## Gallus gallus FGGY (Uncharacterized protein)

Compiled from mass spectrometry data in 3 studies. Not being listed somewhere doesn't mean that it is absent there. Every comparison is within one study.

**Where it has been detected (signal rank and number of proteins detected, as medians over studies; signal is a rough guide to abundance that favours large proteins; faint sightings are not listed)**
• chondrogenic micromass culture  rank 3000 of 5900 (1 study)
• liver  rank 2900 of 5300 (1 study)
• DT40 cells  rank 4000 of 6100 (1 study)

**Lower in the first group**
• chondrogenic micromass cultures from chicken embryonic limb bud chondroprogenitor cells | day 15 vs day 1 of chondrogenic culture | 4.1x (n=3)